## V5H1Y6 – putative thioredoxin/protein disulfide isomerase - signalP detected in Ixodes ricinus

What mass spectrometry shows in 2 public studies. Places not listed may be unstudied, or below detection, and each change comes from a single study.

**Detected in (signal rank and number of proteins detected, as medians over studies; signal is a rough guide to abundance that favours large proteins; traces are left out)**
midgut  rank 320 of 740 (2 studies, 300 to 350)

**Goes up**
1 day of feeding vs unfed [midgut of adult female Ixodes ricinus ticks]: 4.4× (n=3)
3 days of feeding vs unfed [midgut of adult female Ixodes ricinus ticks]: 6.2× (n=3)
5 days of feeding vs unfed [midgut of adult female Ixodes ricinus ticks]: 5.1× (n=3)
4 days after detachment vs unfed [midgut of adult female Ixodes ricinus ticks]: 2.1× (n=3); this study has 2 more such comparisons